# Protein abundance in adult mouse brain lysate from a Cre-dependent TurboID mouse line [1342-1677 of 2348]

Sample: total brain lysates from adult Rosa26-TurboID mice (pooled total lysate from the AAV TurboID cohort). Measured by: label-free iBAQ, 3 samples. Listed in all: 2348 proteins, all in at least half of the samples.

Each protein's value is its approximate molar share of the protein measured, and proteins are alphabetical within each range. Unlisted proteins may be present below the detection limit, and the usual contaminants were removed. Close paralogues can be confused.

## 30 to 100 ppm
sn-1-specific diacylglycerol lipase ABHD11 (Abhd11); Actin-binding LIM protein 1 (Ablim1); Actin-binding LIM protein 2 (Ablim2); Active breakpoint cluster region-related protein (Abr); Medium-chain specific acyl-CoA dehydrogenase, mitochondrial (Acadm); Mitochondrial inner membrane m-AAA protease component AFG3L2 (Afg3l2); Aminoacyl tRNA synthase complex-interacting multifunctional protein 2 (Aimp2); DNA repair nuclease/redox regulator APEX1 (Apex1); Serine/threonine-protein kinase A-Raf (Araf); ADP-ribosylation factor-like protein 1 (Arl1); Transcription factor BTF3 (Btf3); Mitotic checkpoint protein BUB3 (Bub3); Calcium-dependent secretion activator 2 (Cadps2); Cyclin-dependent kinase inhibitor 1B (Cdkn1b); Clathrin interactor 1 (Clint1); Catechol O-methyltransferase domain-containing protein 1 (Comtd1); Cold shock domain-containing protein C2 (Csdc2); Casein kinase II subunit alpha' (Csnk2a2); Cullin-3 (Cul3); Aspartate--tRNA ligase, cytoplasmic (Dars1); Probable ATP-dependent RNA helicase DDX17 (Ddx17); Disks large-associated protein 4 (Dlgap4); DnaJ homolog subfamily B member 2 (Dnajb2); Aspartyl aminopeptidase (Dnpep); Electron transfer flavoprotein-ubiquinone oxidoreductase, mitochondrial (Etfdh); Oxaloacetate tautomerase Fahd2a, mitochondrial (Fahd2a); Protein FAM98B (Fam98b).
Ketosamine-3-kinase (Fn3krp); Guanine nucleotide-binding protein subunit alpha-13 (Gna13); Golgi SNAP receptor complex member 2 (Gosr2); Glutamate receptor ionotropic, NMDA 1 (Grin1); GRIP1-associated protein 1 (Gripap1); GrpE protein homolog 1, mitochondrial (Grpel1); Guanylate cyclase soluble subunit beta-1 (Gucy1b1); Hyaluronan and proteoglycan link protein 4 (Hapln4); Hepatocyte growth factor-regulated tyrosine kinase substrate (Hgs); Homer protein homolog 3 (Homer3); Lysine--tRNA ligase (Kars1); Lamin-B2 (Lmnb2); Leucine-rich PPR motif-containing protein, mitochondrial (Lrpprc); Leucine-rich repeat-containing protein 57 (Lrrc57); ADP-ribose glycohydrolase MACROD1 (Macrod1); Misshapen-like kinase 1 (Mink1); Ras-related protein M-Ras (Mras); Neurexin-1 (Nrxn1); Oxysterol-binding protein-related protein 1 (Osbpl1a); Propionyl-CoA carboxylase alpha chain, mitochondrial (Pcca); Phosphoserine phosphatase (Psph); Receptor-type tyrosine-protein phosphatase alpha (Ptpra); Retinol-binding protein 1 (Rbp1); RELT-like protein 2 (Rell2); Large ribosomal subunit protein eL31 (Rpl31); Scaffold attachment factor B1 (Safb); Mitochondrial adenyl nucleotide antiporter SLC25A23 (Slc25a23).
Sorting nexin-27 (Snx27); Serine-threonine kinase receptor-associated protein (Strap); Tropomodulin-1 (Tmod1); Thioredoxin reductase 1, cytoplasmic (Txnrd1); Ubiquitin-associated protein 2-like (Ubap2l); General vesicular transport factor p115 (Uso1); Vacuolar protein sorting-associated protein 26A (Vps26a); Vacuolar protein sorting-associated protein 45 (Vps45); Actin-binding protein WASF3 (Wasf3).

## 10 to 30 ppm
RIKEN cDNA 2010300C02 gene (2010300C02Rik); ATP-binding cassette sub-family E member 1 (Abce1); Short/branched chain specific acyl-CoA dehydrogenase, mitochondrial (Acadsb); Cytoplasmic aconitate hydratase (Aco1); Acyl-coenzyme A thioesterase 11 (Acot11); Low molecular weight phosphotyrosine protein phosphatase (Acp1); Alpha-actinin-2 (Actn2); Adenylate cyclase type 5 (Adcy5); Adenylate cyclase type 9 (Adcy9); Adhesion G protein-coupled receptor L1 (Adgrl1); Arf-GAP domain and FG repeat-containing protein 1 (Agfg1); Putative adenosylhomocysteinase 3 (Ahcyl2); Delta-1-pyrroline-5-carboxylate dehydrogenase, mitochondrial (Aldh4a1); APC membrane recruitment protein 2 (Amer2); AMP deaminase 2 (Ampd2); Annexin A2 (Anxa2); Annexin A3 (Anxa3); Amyloid-beta A4 precursor protein-binding family A member 1 (Apba1); MICOS complex subunit Mic27 (Apool); ADP-ribosylation factor 3 (Arf3/Arf1/Arf2); Rho guanine nucleotide exchange factor 2 (Arhgef2); Armadillo repeat-containing protein 1 (Armc1); Arpin (Arpin); Acid ceramidase (Asah1).
ATPase family AAA domain-containing protein 3A (Atad3a); Large proline-rich protein BAG6 (Bag6); Breakpoint cluster region protein (Bcr); BolA-like protein 1 (Bola1); Serine hydrolase BPHL (Bphl); Serine/threonine-protein kinase B-raf (Braf); Serine/threonine-protein kinase BRSK1 (Brsk1); Phospholipid transfer protein C2CD2L (C2cd2l); Voltage-dependent L-type calcium channel subunit beta-3 (Cacnb3); Voltage-dependent calcium channel gamma-3 subunit (Cacng3); Caldesmon 1 (Cald1); Calcium/calmodulin-dependent protein kinase type 1 (Camk1); 3-oxoacyl-[acyl-carrier-protein] reductase (Cbr4); Hematopoietic progenitor cell antigen CD34 (Cd34); Cilia- and flagella-associated protein 36 (Cfap36); Chromogranin-A (Chga); Rab proteins geranylgeranyltransferase component A 1 (Chm); Calcineurin B homologous protein 1 (Chp1); CLIP-associating protein 2 (Clasp2); Chloride intracellular channel protein 1 (Clic1); Clavesin-2 (Clvs2/Clvs1); Citramalyl-CoA lyase, mitochondrial (Clybl); Connector enhancer of kinase suppressor of ras 2 (Cnksr2); Ciliary neurotrophic factor receptor subunit alpha (Cntfr).
Contactin-associated protein 1 (Cntnap1); Contactin-associated protein-like 2 (Cntnap2); Coatomer subunit beta' (Copb2); COP9 signalosome complex subunit 5 (Cops5); Cytoplasmic polyadenylation element-binding protein 4 (Cpeb4); Copine-4 (Cpne4); Copine-5 (Cpne5); Protein disulfide isomerase Creld1 (Creld1); Exportin-2 (Cse1l); Cathepsin Z (Ctsz); Cullin-2 (Cul2); Cullin-5 (Cul5); Cytoplasmic FMR1-interacting protein 1 (Cyfip1); Small ribosomal subunit protein mS29 (Dap3); Lipoamide acyltransferase component of branched-chain alpha-keto acid dehydrogenase complex, mitochondrial (Dbt); 2,4-dienoyl-CoA reductase [(3E)-enoyl-CoA-producing], mitochondrial (Decr1); Dehydrogenase/reductase SDR family member 1 (Dhrs1); ATP-dependent RNA helicase DHX15 (Dhx15); GTP-binding protein Di-Ras1 (Diras1); Disks large-associated protein 3 (Dlgap3); DnaJ homolog subfamily A member 4 (Dnaja4); Dynein axonemal light chain 1 (Dnal1); Dipeptidyl peptidase 3 (Dpp3); Dystrobrevin alpha (Dtna).
Protein EFR3 homolog B (Efr3b); Eukaryotic translation initiation factor 1A, X-chromosomal (Eif1ax/Eif1a); Eukaryotic translation initiation factor 2 subunit 1 (Eif2s1); Eukaryotic translation initiation factor 4 gamma 2 (Eif4g2); ELAV-like protein 2 (Elavl2); Engulfment and cell motility protein 1 (Elmo1); ER membrane protein complex subunit 3 (Emc3); Emerin (Emd); Ephrin type-A receptor 4 (Epha4); Bifunctional epoxide hydrolase 2 (Ephx2); EPM2A-interacting protein 1 (Epm2aip1); Eukaryotic peptide chain release factor subunit 1 (Etf1); Ezrin (Ezr); Soluble lamin-associated protein of 75 kDa (Fam169a); FERM, ARHGEF and pleckstrin domain-containing protein 1 (Farp1); L-fucose kinase (Fcsk); Four and a half LIM domains protein 1 (Fhl1); Lysosomal alpha-glucosidase (Gaa); Glycine--tRNA ligase (Gars1); Trifunctional purine biosynthetic protein adenosine-3 (Gart); Glutamine amidotransferase-like class 1 domain-containing protein 1 (Gatd1); PDZ domain-containing protein GIPC1 (Gipc1); Golgi apparatus protein 1 (Glg1); Glutaredoxin-3 (Glrx3).
Phospholipid hydroperoxide glutathione peroxidase GPX4 (Gpx4); Glutamate receptor 1 (Gria1); Glutamate receptor ionotropic, NMDA 2B (Grin2b); Metabotropic glutamate receptor 2 (Grm2); GTP-binding protein 1 (Gtpbp1); Guanylate cyclase 1, soluble, alpha 2 (Gucy1a2); Hyaluronan and proteoglycan link protein 2 (Hapln2); Beta-hexosaminidase subunit beta (Hexb); Heterogeneous nuclear ribonucleoprotein F (Hnrnpf); Heterogeneous nuclear ribonucleoprotein H3 (Hnrnph3); Hnrpr protein (Hnrnpr); Estradiol 17-beta-dehydrogenase 11 (Hsd17b11); Very-long-chain 3-oxoacyl-CoA reductase (Hsd17b12); Peroxisomal multifunctional enzyme type 2 (Hsd17b4); Hydroxysteroid dehydrogenase-like protein 2 (Hsdl2); Heat shock 70 kDa protein 1A (Hspa1a/Hspa1b); Immunoglobulin superfamily member 21 (Igsf21); Inositol polyphosphate 1-phosphatase (Inpp1); Inositol polyphosphate-4-phosphatase type I A (Inpp4a); IQ motif and SEC7 domain-containing protein 2 (Iqsec2); Isochorismatase domain-containing protein 1 (Isoc1); Inositol 1,4,5-trisphosphate-gated calcium channel ITPR1 (Itpr1); Junctional adhesion molecule C (Jam3); Potassium voltage-gated channel subfamily A member 1 (Kcna1/Kcna10/Kcna3).
Kinesin-like protein KIF1A (Kif1a); Kinesin-1 heavy chain (Kif5b); Kinesin light chain 2 (Klc2); Serine beta-lactamase-like protein LACTB, mitochondrial (Lactb); Protein lin-7 homolog B (Lin7b); Leucine-rich repeat and immunoglobulin-like domain-containing nogo receptor-interacting protein 1 (Lingo1); LOC100046793 protein (LOC100046793); Prolow-density lipoprotein receptor-related protein 1 (Lrp1); Alpha-2-macroglobulin receptor-associated protein (Lrpap1); Dual specificity mitogen-activated protein kinase kinase 4 (Map2k4); Mitogen-activated protein kinase 10 (Mapk10); Serine/threonine-protein kinase MARK1 (Mark1); Methionine adenosyltransferase 2 subunit beta (Mat2b); Membrane-bound acylglycerophosphatidylinositol O-acyltransferase MBOAT7 (Mboat7); Methylcrotonoyl-CoA carboxylase subunit alpha, mitochondrial (Mccc1); Methylcrotonoyl-CoA carboxylase beta chain, mitochondrial (Mccc2); Magnesium-dependent phosphatase 1 (Mdp1); Methyl-CpG-binding protein 2 (Mecp2); Calcium uptake protein 3, mitochondrial (Micu3); Moesin (Msn); Mitochondrial fission process protein 1 (Mtfp1); Monofunctional C1-tetrahydrofolate synthase, mitochondrial (Mthfd1l); Serine/threonine-protein kinase mTOR (Mtor); Unconventional myosin-VI (Myo6).
N-alpha-acetyltransferase 11 (Naa11/Naa10); NCK-interacting protein with SH3 domain (Nckipsd); NADH dehydrogenase [ubiquinone] 1 alpha subcomplex subunit 6 (Ndufa6); N-terminal EF-hand calcium-binding protein 1 (Necab1); Neuroligin-2 (Nlgn2); Glycylpeptide N-tetradecanoyltransferase 1 (Nmt1); RNA-binding protein Nova-1 (Nova1); RNA-binding protein Nova-2 (Nova2); Neuronal pentraxin-1 (Nptx1); Diphosphoinositol polyphosphate phosphohydrolase 3-beta (Nudt11); Bis(5'-nucleosyl)-tetraphosphatase [asymmetrical] (Nudt2); OCIA domain-containing protein 2 (Ociad2); Oxysterol-binding protein 1 (Osbp); Bifunctional phosphoribosylaminoimidazole carboxylase/phosphoribosylaminoimidazole succinocarboxamide synthetase (Paics); PALM2-AKAP2 fusion protein (Pakap); Propionyl-CoA carboxylase beta chain, mitochondrial (Pccb); Prenylcysteine oxidase 1-like (Pcyox1l); cAMP and cAMP-inhibited cGMP 3',5'-cyclic phosphodiesterase 10A (Pde10a); [Pyruvate dehydrogenase (acetyl-transferring)] kinase isozyme 2, mitochondrial (Pdk2); 3-phosphoinositide-dependent protein kinase 1 (Pdpk1); Phosphatase and actin regulator 1 (Phactr1); Phosphatidylinositol 4-kinase alpha (Pi4ka); Cytoplasmic phosphatidylinositol transfer protein 1 (Pitpnc1); Membrane-associated phosphatidylinositol transfer protein 1 (Pitpnm1).
Phospholipase A-2-activating protein (Plaa); Pyridoxine-5'-phosphate oxidase (Pnpo); Protein phosphatase 1, regulatory subunit 9A (Ppp1r9a); Serine/threonine-protein phosphatase 2A 56 kDa regulatory subunit gamma isoform (Ppp2r5c); Protein arginine N-methyltransferase 5 (Prmt5); Exopolyphosphatase PRUNE1 (Prune1); Uncharacterized protein (Psap); 26S proteasome non-ATPase regulatory subunit 11 (Psmd11); Proteasome activator complex subunit 2 (Psme2); Paraspeckle component 1 (Pspc1); Phosphatidylinositol 3,4,5-trisphosphate 3-phosphatase and dual-specificity protein phosphatase PTEN (Pten); Focal adhesion kinase 1 (Ptk2); Protein-tyrosine kinase 2-beta (Ptk2b); Receptor-type tyrosine-protein phosphatase delta (Ptprd); Receptor-type tyrosine-protein phosphatase N2 (Ptprn2); Receptor-type tyrosine-protein phosphatase S (Ptprs); Rab11 family-interacting protein 5 (Rab11fip5); Ras-related protein Rab-12 (Rab12); Ras-related protein Rab-23 (Rab23); Ras-related protein Rab-27B (Rab27b); Ras-related protein Rab-35 (Rab35); Geranylgeranyl transferase type-2 subunit alpha (Rabggta); Geranylgeranyl transferase type-2 subunit beta (Rabggtb); UV excision repair protein RAD23 homolog A (Rad23a).
RNA-binding protein Raly (Raly); Ran-binding protein 3 (Ranbp3); Ran GTPase-activating protein 1 (Rangap1); Rap1 GTPase-activating protein 2 (Rap1gap2); Arginine--tRNA ligase, cytoplasmic (Rars1); RNA-binding protein 25 (Rbm25); Reticulocalbin-1 (Rcn1); Mitochondrial Rho GTPase 1 (Rhot1); Regulating synaptic membrane exocytosis protein 1 (Rims1); RING finger protein 214 (Rnf214); Rho-associated protein kinase 2 (Rock2); Ras suppressor protein 1 (Rsu1); RUN domain-containing protein 3A (Rundc3a); RuvB-like 1 (Ruvbl1); SUMO-activating enzyme subunit 1 (Sae1); Protein SCAI (Scai); Protein transport protein Sec31A (Sec31a); Alpha-1-antitrypsin 1-3 (Serpina1c/Serpina1a/Serpina1d); Leukocyte elastase inhibitor A (Serpinb1a); Splicing factor 1 (Sf1); Splicing factor 3B subunit 2 (Sf3b2); Splicing factor 3B subunit 3 (Sf3b3); Endophilin-B1 (Sh3glb1); SH3 and multiple ankyrin repeat domains protein 2 (Shank2).
Protein shisa-7 (Shisa7); Protein Shroom2 (Shroom2); Solute carrier family 12 member 2 (Slc12a2); Monocarboxylate transporter 1 (Slc16a1); Sodium/potassium/calcium exchanger 2 (Slc24a2); Sodium/hydrogen exchanger 1 (Slc9a1); Syntaphilin (Snph); U1 small nuclear ribonucleoprotein 70 kDa (Snrnp70); Sorting nexin-4 (Snx4); Sorting nexin-5 (Snx5); Sorbin and SH3 domain-containing protein 2 (Sorbs2); Sortilin (Sort1); SPARC-like protein 1 (Sparcl1); Proto-oncogene tyrosine-protein kinase Src (Src/Hck); STE20/SPS1-related proline-alanine-rich protein kinase (Stk39); Stathmin-3 (Stmn3); Stomatin-like protein 2, mitochondrial (Stoml2); Striatin-4 (Strn4); Syntaxin-16 (Stx16); Synapsin-3 (Syn3); TBC1 domain family member 17 (Tbc1d17); TBC1 domain family member 24 (Tbc1d24); Transcription elongation factor A protein 1 (Tcea1); Tectonin beta-propeller repeat-containing protein 1 (Tecpr1).
Very-long-chain enoyl-CoA reductase (Tecr); Mitochondrial import inner membrane translocase subunit TIM50 (Timm50); Transmembrane 9 superfamily member 3 (Tm9sf3); Transmembrane protein 121B (Tmem121b); Transmembrane protein 43 (Tmem43); Protein disulfide-isomerase TMX3 (Tmx3); Thioredoxin-related transmembrane protein 4 (Tmx4); Transportin-2 (Tnpo2); Transportin-3 (Tnpo3); Target of Myb1 membrane trafficking protein (Tom1); Tripartite motif-containing protein 3 (Trim3); Tumor susceptibility gene 101 protein (Tsg101); Translin-associated protein X (Tsnax); Tetratricopeptide repeat protein 9A (Ttc9); Tetratricopeptide repeat protein 9B (Ttc9b); Tubulin gamma-1 chain (Tubg1/Tubg2); Ubiquitin-protein ligase E3A (Ube3a); Ubiquitin-like protein 4A (Ubl4a); Ubiquitin carboxyl-terminal hydrolase 7 (Usp7); Ubiquitin carboxyl-terminal hydrolase 9X (Usp9x); Valine--tRNA ligase (Vars1); Vascular cell adhesion protein 1 (Vcam1); Versican core protein (Vcan); Vinculin (Vcl).
Vacuolar protein sorting-associated protein 51 homolog (Vps51); Vacuolar protein sorting-associated protein VTA1 homolog (Vta1); Actin nucleation-promoting factor WASL (Wasl); WD repeat-containing protein 13 (Wdr13); WD repeat-containing protein 48 (Wdr48); WD repeat-containing protein 54 (Wdr54); Xaa-Pro aminopeptidase 1 (Xpnpep1); Exportin-1 (Xpo1); Zinc finger C2HC domain-containing protein 1A (Zc2hc1a).